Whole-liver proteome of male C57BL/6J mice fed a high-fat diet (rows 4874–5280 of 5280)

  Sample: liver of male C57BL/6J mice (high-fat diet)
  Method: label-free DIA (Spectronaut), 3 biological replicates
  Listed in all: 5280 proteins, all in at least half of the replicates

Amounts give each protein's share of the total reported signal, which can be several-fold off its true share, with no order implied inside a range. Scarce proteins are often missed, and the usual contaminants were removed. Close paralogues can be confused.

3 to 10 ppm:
  0610012G03Rik [A0A0J9YTR2]
  Abca3 [Q8R420]
  Acp2 [P24638]
  Adat1 [Q9JHI2]
  Afg2a [Q3UMC0]
  Aftph [Q80WT5]
  Alg6 [Q3TAE8]
  Als2cl [Q60I26]
  Ank1 [Q02357]
  Ank2 [Q8C8R3]
  Ankrd17 [Q99NH0]
  Ankrd52 [Q8BTI7]
  Arglu1 [Q3UL36]
  Arhgap32 [Q811P8]
  Atpaf2 [Q91YY4]
  B4galt4 [Q9JJ04]
  Bst2 [Q8R2Q8]
  C1rl [Q3UZ09]
  Cabin1 [G3X8Q1]
  Ccdc97 [Q9DBT3]
  Ccpg1 [Q640L3]
  Cda [P56389]
  Celf2 [Q9Z0H4]
  Cggbp1 [Q8BHG9]
  Chmp1a [Q921W0]
  Cnn2 [Q08093]
  Cobl [Q5NBX1]
  Commd10 [Q8JZY2]
  Coq5 [Q9CXI0]
  Cox7a2l [Q61387]
  Cstf3 [Q99LI7]
  Ctcf [Q61164]
  Ctu1 [Q99J10]
  Ddx52 [Q8K301]
  Dennd1a [Q8K382]
  Dnmbp [Q6TXD4]
  Dock8 [Q8C147]
  Ecd [Q9CS74]
  Edc3 [Q8K2D3]
  Eif2b2 [Q99LD9]
  Emd [O08579]
  Entpd7 [Q3TCT4]
  Ep300 [B2RWS6]
  Epn3 [Q91W69]
  Eps15l1 [Q60902]
  Ewsr1 [Q61545]
  Exosc5 [Q9CRA8]
  Fam20c [Q5MJS3]
  Fam241b [Q9D882]
  Fbxo3 [Q9DC63]
  Fbxo38 [Q8BMI0]
  Fcho2 [Q3UQN2]
  Fktn [Q8R507]
  Flcn [Q8QZS3]
  Flot1 [O08917]
  Fundc2 [Q9D6K8]
  Gatad2a [Q8CHY6]
  Gga2 [Q6P5E6]
  Ggt5 [Q9Z2A9]
  Gnl3l [Q6PGG6]
  Gnpat [P98192]
  Golga5 [Q9QYE6]
  Gpat4 [Q8K2C8]
  Gpkow [Q56A08]
  Gpn1 [Q8VCE2]
  Gtpbp1 [O08582]
  Hdac1 [O09106]
  Hpn [O35453]
  Ipo11 [Q8K2V6]
  Isca2 [Q9DCB8]
  Kiaa1671 [Q8BRV5]
  Kics2 [Q6P1I3]
  Kpna2 [P52293]
  Lars2 [Q8VDC0]
  Ldlrap1 [Q8C142]
  Map1s [Q8C052]
  Mapk14 [P47811]
  Mapt [A2A5Y6]
  Mcm7 [Q61881]
  Mettl16 [Q9CQG2]
  Mettl2 [Q8BMK1]
  Mien1 [Q9CQ86]
  Mkln1 [O89050]
  Mkrn2 [Q9ERV1]
  Mme [Q61391]
  Mrpl18 [Q9CQL5]
  Mrps26 [Q80ZS3]
  Mrps9 [Q9D7N3]
  Ndst2 [P52850]
  Nectin3 [Q9JLB9]
  Nfrkb [Q6PIJ4]
  Ngp [O08692]
  Niban1 [Q3UW53]
  Nipbl [Q6KCD5]
  Oga [Q9EQQ9]
  Ormdl2 [Q9CQZ0]
  Os9 [Q8K2C7]
  Otud7b [B2RUR8]
  Oxr1 [E9Q0A7]
  P4ha2 [Q60716]
  Pde4dip [Q80YT7]
  Pdgfrb [P05622]
  Pfkfb2 [P70265]
  Pggt1b [Q8BUY9]
  Pin1 [Q9QUR7]
  Pla2g4a [P47713]
  Plxnb1 [Q8CJH3]
  Pogz [Q8BZH4]
  Ppwd1 [Q8CEC6]
  Ptpn12 [P35831]
  Pum3 [Q8BKS9]
  Pus1 [Q9WU56]
  Pus7l [Q8CE46]
  Rab30 [Q923S9]
  Rapgef4 [Q9EQZ6]
  Rbis [Q0VG62]
  Rbks [Q8R1Q9]
  Rchy1 [Q9CR50]
  Rdh5 [O55240]
  Rnf121 [Q8R1Z9]
  Rrp8 [Q9DB85]
  Rtf2 [Q99K95]
  Rusf1 [Q91W34]
  Samd4a [Q8CBY1]
  Shfl [Q8CAK3]
  Slc2a1 [P17809]
  Slc4a2 [P13808]
  Sowahc [Q8C0J6]
  Strn3 [Q9ERG2]
  Svs3b [Q8BZH8]
  Taf7 [Q9R1C0]
  Tax_Id=9606 [H-INV:HIT000292931]
  Tbc1d1 [Q60949]
  Tbc1d5 [Q80XQ2]
  Tbca [P48428]
  Tenm1 [Q9WTS4]
  Tgfbi [P82198]
  Tmed3 [Q78IS1]
  Tmem39b [Q810L4]
  Tom1l2 [Q5SRX1]
  Txnrd3 [Q99MD6]
  Tymp [Q99N42]
  Ubap2l [Q80X50]
  Ube2q1 [Q7TSS2]
  Ulk1 [O70405]
  Usp16 [Q99LG0]
  Usp38 [Q8BW70]
  Usp48 [Q3V0C5]
  Wdr74 [Q8VCG3]
  Zfyve27 [Q3TXX3]
  Zyx [Q62523]

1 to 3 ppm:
  Abt1 [Q9QYL7]
  Add3 [Q9QYB5]
  Ado [Q6PDY2]
  AI182371 [A2AS37]
  Akap12 [Q9WTQ5]
  Akap8 [Q9DBR0]
  Akr1c18 [Q8K023]
  Alas2 [P08680]
  Aplp2 [Q60709]
  Arhgap10 [Q6Y5D8]
  Arhgef2 [Q60875]
  Arrdc3 [Q7TPQ9]
  Arsk [Q9D2L1]
  Asb6 [Q91ZU1]
  Atg5 [Q99J83]
  Atr [Q9JKK8]
  Bok [O35425]
  Brox [Q8K2Q7]
  Brpf3 [B2KF05]
  C9orf72 [Q6DFW0]
  Caskin2 [Q8VHK1]
  Cc2d1b [Q8BRN9]
  Cdk2 [P97377]
  Cdk7 [Q03147]
  Ceacam2 [Q925P2]
  Cfhr1 [Q61406]
  Champ1 [Q8K327]
  Chmp2a [Q9DB34]
  Chmp2b [Q8BJF9]
  Chst13 [D3Z6E3]
  Clcn2 [Q9R0A1]
  Cldn3 [Q9Z0G9]
  Cln5 [Q3UMW8]
  Commd1 [Q8K4M5]
  Cops7b [Q8BV13]
  Coq10a [E9Q3H6]
  Coq8b [Q566J8]
  Cyp2s1 [Q9DBX6]
  Ddx20 [Q9JJY4]
  Ddx50 [Q99MJ9]
  Dhx16 [G3X8X0]
  Diaph2 [O70566]
  Dnaaf5 [B9EJR8]
  Dock5 [B2RY04]
  Dsc2 [P55292]
  Edem3 [Q2HXL6]
  Eif4ebp2 [P70445]
  Emc6 [Q9CQW0]
  Entpd4 [Q9DBT4]
  Ercc5 [P35689]
  Ergic2 [Q9CR89]
  Fam91a1 [Q3UVG3]
  Fgl1 [Q71KU9]
  Fkbpl [O35450]
  Fxr2 [Q9WVR4]
  Gabpa [Q00422]
  Galnt11 [Q921L8]
  Ghr [P16882]
  Golgb1 [E9PVZ8]
  Gosr1 [O88630]
  Gpr180 [Q8BPS4]
  Gtf2e1 [Q9D0D5]
  Gtf2f2 [Q8R0A0]
  Gxylt1 [Q3UHH8]
  Hccs [P53702]
  Hsd3b2 [P26149]
  Il6st [Q00560]
  Ipo9 [E9QKZ2]
  Isg20l2 [Q3U1G5]
  Jpt2 [Q6PGH2]
  Kalrn [A2CG49]
  Klhl2 [Q8JZP3]
  Larp7 [Q05CL8]
  Lpxn [Q99N69]
  Lsm4 [Q9QXA5]
  Maco1 [Q7TQE6]
  Magix [Q4KL35]
  Marcksl1 [P28667]
  Maz [P56671]
  Meak7 [Q8K0P3]
  Med17 [Q8VCD5]
  Men1 [O88559]
  Mettl15 [Q9DCL4]
  Mmachc [Q9CZD0]
  Mnat1 [P51949]
  Morf4l1 [P60762]
  Mrpl48 [E9QPQ8]
  Mrpl51 [Q9CPY1]
  Mrps12 [O35680]
  Mrps18b [Q99N84]
  Mtss1 [Q8R1S4]
  N4bp2l1 [Q3V2Q8]
  Naa50 [Q6PGB6]
  Ncapd2 [Q8K2Z4]
  Ndufaf7 [Q9CWG8]
  Nectin1 [Q9JKF6]
  Nom1 [Q3UFM5]
  Nr1h3 [Q9Z0Y9]
  Ntmt1 [Q8R2U4]
  Onecut1 [O08755]
  Osbpl3 [Q9DBS9]
  Pald1 [P70261]
  Pdia2 [D3Z6P0]
  Pdp2 [Q504M2]
  Pdpr [Q7TSQ8]
  Pes1 [Q9EQ61]
  Pno1 [Q9CPS7]
  Poglut2 [Q9JHP7]
  Polr2c [P97760]
  Ppan [Q91YU8]
  Ppp1r3c [Q7TMB3]
  Ppp6r2 [Q8R3Q2]
  Prmt9 [Q3U3W5]
  Prorp [Q8JZY4]
  Prox1 [P48437]
  Psen1 [P49769]
  Ptprj [Q64455]
  Pum2 [Q80U58]
  Pyroxd2 [Q3U4I7]
  Qsox2 [Q3TMX7]
  Rab31 [Q921E2]
  Rarres2 [Q9DD06]
  Rbm22 [Q8BHS3]
  Rbm3 [O89086]
  Rc3h2 [P0C090]
  Reps1 [O54916]
  Rfc1 [P35601]
  Rfx5 [Q9JL61]
  Rmnd1 [Q8CI78]
  Rmnd5a [Q80YQ8]
  Rnf40 [Q3U319]
  Rpl7l1 [Q9D8M4]
  Rprd2 [Q6NXI6]
  Sap130 [Q8BIH0]
  Sart1 [Q9Z315]
  Scaf11 [E9PZM7]
  Scamp1 [Q8K021]
  Sdhaf2 [Q8C6I2]
  Serpinb8 [O08800]
  Slc17a5 [Q8BN82]
  Slc25a38 [Q91XD8]
  Slc36a1 [Q8K4D3]
  Slc38a10 [Q5I012]
  Slc43a3 [A2AVZ9]
  Slc9a1 [Q61165]
  Slc9a7 [Q8BLV3]
  Slu7 [Q8BHJ9]
  Sos1 [Q62245]
  Spta1 [P08032]
  Sptb [P15508]
  St3gal5 [O88829]
  St6gal1 [Q64685]
  Stmn1 [P54227]
  Strbp [Q91WM1]
  Sumf1 [Q8R0F3]
  Svil [Q8K4L3]
  Taf5 [Q8C092]
  Tango6 [Q8C3S2]
  Tbc1d24 [Q3UUG6]
  Tbc1d32 [Q3URV1]
  Tbl1x [Q9QXE7]
  Tbl1xr1 [Q8BHJ5]
  Tek [Q02858]
  Thrb [P37242]
  Tma16 [Q9CR02]
  Tmcc1 [Q69ZZ6]
  Tmem101 [Q91VP7]
  Tmem68 [Q9D850]
  Tmem97 [Q8VD00]
  Tmprss6 [Q9DBI0]
  Tmtc3 [Q8BRH0]
  Tnfaip8 [Q921Z5]
  Top1 [Q04750]
  Tor3a [Q9ER38]
  Tpm3 [P21107]
  Tram2 [Q924Z5]
  Triobp [Q99KW3]
  Trip10 [Q8CJ53]
  Ttc13 [A0A1L1SSC7]
  Txnip [Q8BG60]
  Ube3b [Q9ES34]
  Ubfd1 [Q78JW9]
  Ubl4a [P21126]
  Ubxn1 [Q922Y1]
  Ugt1a7 [Q6ZQM8]
  Utp18 [Q5SSI6]
  Vamp8 [O70404]
  Vwf [Q8CIZ8]
  Wdr75 [Q3U821]
  Yeats4 [Q9CR11]
  Yipf6 [Q8BR70]
  Ythdc2 [B2RR83]
  Zbtb7b [Q64321]
  Zeb2 [Q9R0G7]
  Znf24 [Q91VN1]
  Znf385a [Q8VD12]
  Znf512 [Q69Z99]
  Znf524 [Q9D0B1]
  Znf622 [Q91VY9]
  Znf655 [Q9CZP3]

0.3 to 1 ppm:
  Abtb3 [Q6GQW0]
  Angptl3 [Q9R182]
  Armc8 [Q9DBR3]
  Arpin [Q9D0A3]
  Cavin2 [Q63918]
  Cd163 [Q2VLH6]
  Cdc37l1 [Q9CZP7]
  Cdyl [Q9WTK2]
  Dpf2 [Q61103]
  Fam120b [Q6RI63]
  Fbxl18 [E9PYR1]
  Fem1aa [Q9Z2G1]
  Hps5 [P59438]
  Kri1 [Q8VDQ9]
  Mlx [O08609]
  Msrb1 [Q9JLC3]
  Mtx3 [D3YTP3]
  Nfic [P70255]
  Nol9 [Q3TZX8]
  Nop2 [E9QN31]
  Nop53 [Q8BK35]
  Ntpcr [Q9CQA9]
  Pip4k2b [Q80XI4]
  Ppp4r1 [Q8K2V1]
  Prdm2 [A2A7B5]
  Prex1 [Q69ZK0]
  Rif1 [Q6PR54]
  Riok1 [Q922Q2]
  Rnasel [Q05921]
  Rps6ka5 [Q8C050]
  Rrp9 [Q91WM3]
  Sik3 [Q6P4S6]
  Sumo2 [P61957]
  Taf4 [E9QAP7]
  Taf9 [Q8VI33]
  Thoc3 [Q8VE80]
  Thop1 [Q8C1A5]
  Tmem245 [B1AZA5]
  Trim65 [Q8BFW4]
  Ttpal [Q9D3D0]
  Utp25 [Q8BTT6]
  Zfp62 [Q8C827]
  Znf326 [O88291]

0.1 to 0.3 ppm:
  Atad2b [E9Q166]
  Fer [P70451]
  Phip [Q8VDD9]
  Senp8 [Q9D2Z4]

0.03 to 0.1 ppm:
  Plpp1 [Q61469]

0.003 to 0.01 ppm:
  Ash2l [Q91X20]
  Cdk11b [P24788]
  Kat2b [Q9JHD1]
  Ptma [P26350]
  Rab1b [Q9D1G1]

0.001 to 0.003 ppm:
  Cyp2r1 [Q6VVW9]
  Ppil1 [Q9D0W5]
  Pym1 [Q8CHP5]